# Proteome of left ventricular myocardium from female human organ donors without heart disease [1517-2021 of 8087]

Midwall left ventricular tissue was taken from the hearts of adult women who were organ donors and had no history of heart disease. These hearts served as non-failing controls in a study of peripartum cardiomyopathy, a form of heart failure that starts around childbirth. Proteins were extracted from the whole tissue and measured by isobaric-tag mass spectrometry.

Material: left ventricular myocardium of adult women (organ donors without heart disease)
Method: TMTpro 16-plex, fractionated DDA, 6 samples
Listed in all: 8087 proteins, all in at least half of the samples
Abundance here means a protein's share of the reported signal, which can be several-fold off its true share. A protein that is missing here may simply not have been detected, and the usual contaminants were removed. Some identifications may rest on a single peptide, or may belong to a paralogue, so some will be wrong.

EIF3I: 100 ppm; YARS2: 100 ppm; NIPSNAP3B: 100 ppm; GPX1: 100 ppm; THOP1: 100 ppm; FHIT: 100 ppm; MAPK3: 100 ppm; MRPS2: 100 ppm; S100A8: 100 ppm.
SFXN1: 100 ppm; C11orf54: 100 ppm; BCKDK: 100 ppm; SEC24C: 100 ppm; BANF1: 100 ppm; EPB41: 100 ppm; RHOT1: 100 ppm; DPP7: 100 ppm; COASY: 100 ppm.
MAPKAPK3: 100 ppm; CRKL: 100 ppm; PNPO: 100 ppm; ACIN1: 100 ppm; GPX4: 100 ppm; CD9: 100 ppm; PAICS: 100 ppm; EMC1: 100 ppm; HK2: 100 ppm.
PTER: 100 ppm; DBNL: 100 ppm; PTPN1: 100 ppm; HBS1L: 100 ppm; MFN1: 100 ppm; BAG6: 100 ppm; ENDOG: 100 ppm; SMTN: 100 ppm; DDX5: 100 ppm.
RCSD1: 100 ppm; KANK3: 100 ppm; FMC1: 99 ppm; UBE2V2: 99 ppm; AS3MT: 99 ppm; CCDC127: 99 ppm; BAG2: 99 ppm; PODXL: 99 ppm; TSFM: 99 ppm.
HNRNPDL: 99 ppm; PAFAH1B2: 99 ppm; DNAJA1: 99 ppm; CFI: 99 ppm; ADH1B: 99 ppm; RPN2: 98 ppm; EIF3E: 98 ppm; MAIP1: 98 ppm; ARPC4: 98 ppm.
MRPL47: 98 ppm; NUDT9: 98 ppm; UFC1: 98 ppm; AIMP2: 98 ppm; UCHL3: 98 ppm; EXOC2: 97 ppm; RAB3GAP1: 97 ppm; ATXN10: 97 ppm; TBCE: 97 ppm.
ADK: 97 ppm; ABCB8: 97 ppm; ABHD11: 97 ppm; KLHL31: 97 ppm; CMC4: 97 ppm; TRIM25: 97 ppm; PFDN6: 97 ppm; UQCC2: 97 ppm; CARS1: 97 ppm.
STAT1: 97 ppm; DNAJB1: 97 ppm; MAP2K4: 97 ppm; SRP68: 97 ppm; RAD23A: 97 ppm; APOD: 97 ppm; FXR2: 96 ppm; NMNAT3: 96 ppm; FAF1: 96 ppm.
ACTR1B: 96 ppm; EIF3J: 96 ppm; YWHAH: 96 ppm; MRPS6: 96 ppm; RFTN1: 96 ppm; PLIN2: 96 ppm; STXBP1: 96 ppm; SRSF1: 95 ppm; MRPL20: 95 ppm.
MAN2C1: 95 ppm; LARS2: 95 ppm; EMILIN2: 95 ppm; KHDRBS1: 95 ppm; UBA2: 95 ppm; FHOD3: 95 ppm; CHID1: 95 ppm; RIDA: 95 ppm; MAPRE1: 95 ppm.
ITSN1: 94 ppm; SOD3: 94 ppm; TRIM55: 94 ppm; MAP7D1: 94 ppm; ACTR1A: 94 ppm; MRPL27: 94 ppm; MTDH: 94 ppm; NUDT19: 94 ppm; EIF3F: 94 ppm.
FDXR: 94 ppm; NBAS: 94 ppm; PDK3: 94 ppm; AP3D1: 93 ppm; HGS: 93 ppm; UQCRFS1: 93 ppm; MTR: 93 ppm; PREPL: 93 ppm; COL1A2: 93 ppm.
MRPS15: 93 ppm; CLCC1: 93 ppm; GSTT1: 93 ppm; SMC3: 93 ppm; NUCB2: 93 ppm; MYZAP: 92 ppm; UBE2N: 92 ppm; PARVB: 92 ppm; MRPL2: 92 ppm.
PSPC1: 92 ppm; PPID: 92 ppm; PROS1: 92 ppm; ABCF2: 92 ppm; PEA15: 92 ppm; STOM: 92 ppm; TTR: 92 ppm; ECHDC1: 92 ppm; PHKA1: 92 ppm.
BCLAF1: 92 ppm; PTGDS: 92 ppm; USP24: 92 ppm; SNX9: 92 ppm; AGT: 91 ppm; SRP72: 91 ppm; AP3B1: 91 ppm; FKBP8: 91 ppm; PLGRKT: 91 ppm.
PPP2R5D: 91 ppm; NDUFAF3: 91 ppm; TIMM9: 91 ppm; CCDC90B: 91 ppm; GLS: 91 ppm; UBE2L3: 91 ppm; PCBD2: 91 ppm; CHMP4B: 91 ppm; GPS1: 90 ppm.
NT5DC1: 90 ppm; CHMP5: 90 ppm; UBAC1: 90 ppm; HCCS: 90 ppm; SEC23IP: 90 ppm; PSMB5: 90 ppm; MRPL9: 90 ppm; NAP1L1: 90 ppm; RBMX: 90 ppm.
OGN: 90 ppm; SRP54: 90 ppm; CTSZ: 90 ppm; MTIF3: 90 ppm; NDUFAF7: 89 ppm; SUN2: 89 ppm; GPHN: 89 ppm; DDX6: 89 ppm; PSMB6: 89 ppm.
MTCH1: 89 ppm; CD14: 89 ppm; PXDN: 89 ppm; G3BP1: 89 ppm; SAE1: 89 ppm; CRYL1: 89 ppm; HSCB: 88 ppm; STAU2: 88 ppm; CLIC2: 88 ppm.
ATP5MF: 88 ppm; MACROH2A1: 88 ppm; WNK1: 88 ppm; PRKRA: 88 ppm; MAPRE2: 88 ppm; CD44: 88 ppm; APOL2: 88 ppm; PCBD1: 88 ppm; THNSL1: 88 ppm.
OXSR1: 88 ppm; HNRNPF: 88 ppm; RPS4X: 88 ppm; COL18A1: 88 ppm; DCAF6: 88 ppm; HOMER1: 88 ppm; CDK5RAP3: 88 ppm; FDX1: 88 ppm; HSDL1: 88 ppm.
DCTN3: 87 ppm; SH3BGRL: 87 ppm; HNRNPC: 87 ppm; DNAJC13: 87 ppm; NUCB1: 87 ppm; HARS2: 87 ppm; ARHGAP45: 87 ppm; MAPK14: 87 ppm; ARPC5: 87 ppm.
MT-ND1: 87 ppm; ETHE1: 87 ppm; MUSTN1: 87 ppm; MAPRE3: 87 ppm; AAK1: 87 ppm; PGAM5: 87 ppm; PRKAR2B: 86 ppm; ANP32A: 86 ppm; APOA2: 86 ppm.
CDH5: 86 ppm; YWHAQ: 86 ppm; CORO1A: 86 ppm; VASP: 86 ppm; MYH7B: 86 ppm; FAM98B: 86 ppm; DYNLRB1: 86 ppm; COL12A1: 86 ppm; MRPL46: 86 ppm.
PTPA: 86 ppm; EXOC4: 86 ppm; NIF3L1: 86 ppm; STK39: 85 ppm; MFF: 85 ppm; NIBAN2: 85 ppm; C1R: 85 ppm; CHCHD4: 85 ppm; H1-10: 85 ppm.
LNPK: 85 ppm; OGT: 85 ppm; HMGB2: 85 ppm; SLC9A3R1: 85 ppm; PALM: 85 ppm; COX7A2L: 85 ppm; PPP3R1: 85 ppm; ADA: 84 ppm; MT-ATP8: 84 ppm.
ACP1: 84 ppm; CYB5A: 84 ppm; MESD: 84 ppm; RAB2A: 84 ppm; DHRS7: 84 ppm; DHX30: 84 ppm; CHMP3: 84 ppm; FKBP9: 84 ppm; SMIM20: 84 ppm.
HNRNPAB: 84 ppm; LRRFIP2: 84 ppm; PERM1: 84 ppm; TRIP11: 84 ppm; GNAI2: 84 ppm; UCHL5: 83 ppm; NDRG1: 83 ppm; GALK1: 83 ppm; NOL3: 83 ppm.
SNTB2: 83 ppm; MARCKS: 83 ppm; DNPH1: 83 ppm; COX7C: 83 ppm; EIF4A2: 83 ppm; VPS25: 83 ppm; TUBA4A: 83 ppm; ABR: 83 ppm; SRP9: 83 ppm.
LRRFIP1: 82 ppm; ARIH1: 82 ppm; OGDHL: 82 ppm; SCRN1: 82 ppm; MIX23: 82 ppm; NASP: 82 ppm; NRP1: 82 ppm; NUCKS1: 82 ppm; CILP: 82 ppm.
PPME1: 82 ppm; CCDC22: 82 ppm; RANBP2: 82 ppm; SEC13: 82 ppm; STT3B: 82 ppm; DYNC1I1: 82 ppm; GAPVD1: 82 ppm; CDC42BPB: 82 ppm; RAB10: 82 ppm.
NPC2: 82 ppm; NT5C2: 82 ppm; CHCHD7: 81 ppm; GOSR2: 81 ppm; CEFIP: 81 ppm; EXOC1: 81 ppm; RTN3: 81 ppm; SYNJ2BP: 81 ppm; SH3KBP1: 81 ppm.
PEX19: 81 ppm; UBE2O: 81 ppm; PICALM: 81 ppm; DNAJC3: 81 ppm; TIMMDC1: 81 ppm; RAB3GAP2: 81 ppm; H6PD: 81 ppm; ECSIT: 80 ppm; STK38L: 80 ppm.
MYH4: 80 ppm; GSPT1: 80 ppm; MT-ATP6: 80 ppm; NBEA: 80 ppm; MSI2: 80 ppm; SLC16A7: 80 ppm; ATP6V1E1: 80 ppm; U2AF2: 80 ppm; ADPRS: 80 ppm.
INPPL1: 80 ppm; EIF4E: 80 ppm; GRB2: 80 ppm; G6PD: 80 ppm; MYO1B: 80 ppm; ENSA: 80 ppm; MRPS33: 80 ppm; TXNDC17: 80 ppm; TMX4: 80 ppm.
RNF114: 79 ppm; FSD2: 79 ppm; TNNI1: 79 ppm; PITPNA: 79 ppm; DMAC2L: 79 ppm; PDE12: 79 ppm; DUT: 79 ppm; HNRNPH3: 79 ppm; KCTD12: 79 ppm.
VPS26A: 79 ppm; ATE1: 79 ppm; RABGAP1: 79 ppm; RANGAP1: 79 ppm; METAP1: 79 ppm; NPEPL1: 79 ppm; SLC25A46: 79 ppm; PGM3: 79 ppm; PCYT1A: 79 ppm.
CARD19: 79 ppm; ICAM2: 79 ppm; LCLAT1: 79 ppm; SRSF7: 79 ppm; DHX15: 78 ppm; FKBP1A: 78 ppm; PTBP1: 78 ppm; SH3GLB2: 78 ppm; ELOC: 78 ppm.
GHITM: 78 ppm; DNAJC8: 78 ppm; MICAL3: 78 ppm; EIF4A3: 78 ppm; HCFC1: 78 ppm; MRPS10: 78 ppm; CPOX: 78 ppm; UBE4A: 78 ppm; HERC4: 78 ppm.
SMIM12: 78 ppm; COTL1: 78 ppm; POLDIP2: 78 ppm; RCN1: 77 ppm; ADAR: 77 ppm; ETFRF1: 77 ppm; CDS2: 77 ppm; TPM4: 77 ppm; DPYSL4: 77 ppm.
DPP9: 77 ppm; CLPX: 77 ppm; MRPL15: 77 ppm; CCDC47: 77 ppm; MGLL: 77 ppm; IRGQ: 77 ppm; ANKFY1: 77 ppm; CYP2J2: 77 ppm; PPP6R3: 77 ppm.
ETF1: 77 ppm; PDCD10: 76 ppm; AFG1L: 76 ppm; ACSS2: 76 ppm; VPS4A: 76 ppm; ZMPSTE24: 76 ppm; GRSF1: 76 ppm; TPPP: 76 ppm; API5: 76 ppm.
CSNK2B: 76 ppm; ITGB5: 76 ppm; IGHG4: 76 ppm; AGO2: 76 ppm; RPL38: 76 ppm; RPS17: 76 ppm; LACTB2: 76 ppm; CLASP2: 76 ppm; KIFBP: 76 ppm.
GCLC: 75 ppm; MCAT: 75 ppm; WDR44: 75 ppm; CCDC50: 75 ppm; PRPF40A: 75 ppm; PAK2: 75 ppm; TPPP3: 75 ppm; GMPS: 75 ppm; PSMD10: 75 ppm.
MRPS25: 75 ppm; KLC2: 75 ppm; ARMC1: 75 ppm; ADO: 75 ppm; TOMM40: 75 ppm; GTF2I: 75 ppm; GORASP2: 75 ppm; RBM14: 74 ppm; UBE2Z: 74 ppm.
RBPMS: 74 ppm; PLIN5: 74 ppm; MSRA: 74 ppm; TOR1AIP1: 74 ppm; LTBP1: 74 ppm; ADCY5: 74 ppm; MRPS30: 74 ppm; CPVL: 74 ppm; GOLGA3: 74 ppm.
GALT: 74 ppm; ARSB: 74 ppm; SLC12A7: 74 ppm; ITGB1BP2: 73 ppm; MRPL11: 73 ppm; SGTA: 73 ppm; RPS15: 73 ppm; GBF1: 73 ppm; MT-CO3: 73 ppm.
ANK1: 73 ppm; PPM1F: 73 ppm; CALCOCO1: 73 ppm; MRPL24: 73 ppm; COQ10B: 73 ppm; STAU1: 73 ppm; ABCB10: 73 ppm; PFDN1: 73 ppm; MFAP5: 73 ppm.
HNRNPH1: 73 ppm; SURF1: 73 ppm; SRPRA: 73 ppm; LYPLA1: 73 ppm; PTGR1: 73 ppm; PI4KA: 72 ppm; TECR: 72 ppm; BLMH: 72 ppm; PLCXD3: 72 ppm.
ATP6V1C1: 72 ppm; FLAD1: 72 ppm; NCLN: 72 ppm; COL6A6: 72 ppm; ISCA2: 72 ppm; ARHGAP17: 72 ppm; RHEB: 72 ppm; ACTR10: 72 ppm; PCNA: 72 ppm.
LYPLA2: 72 ppm; EFEMP1: 71 ppm; BTF3L4: 71 ppm; SF3A3: 71 ppm; GAMT: 71 ppm; GNG7: 71 ppm; NENF: 71 ppm; EHBP1L1: 71 ppm; ARPC1B: 71 ppm.
FUBP3: 70 ppm; ENG: 70 ppm; LRRC40: 70 ppm; EXOC7: 70 ppm; EXOC5: 70 ppm; C1S: 70 ppm; NUDT6: 70 ppm; SPCS2: 70 ppm; SNRPA1: 70 ppm.
UBR3: 70 ppm; RPL35: 70 ppm; LPIN1: 70 ppm; LRRC20: 70 ppm; MDP1: 70 ppm; RANBP1: 70 ppm; PRUNE1: 70 ppm; SRRM2: 70 ppm; STX4: 70 ppm.
TTC1: 70 ppm; RPS6KA3: 70 ppm; RBM20: 70 ppm; PSMD4: 70 ppm; ARHGAP10: 70 ppm; LTBP4: 70 ppm; USP28: 70 ppm; MRPS7: 70 ppm; THAP4: 69 ppm.
CDV3: 69 ppm; MYL9: 69 ppm; TMEM120A: 69 ppm; MAP2K3: 69 ppm; ADRM1: 69 ppm; AHCYL1: 69 ppm; PPP1CA: 69 ppm; SCAMP3: 69 ppm; MRPL58: 69 ppm.
ADIPOQ: 69 ppm.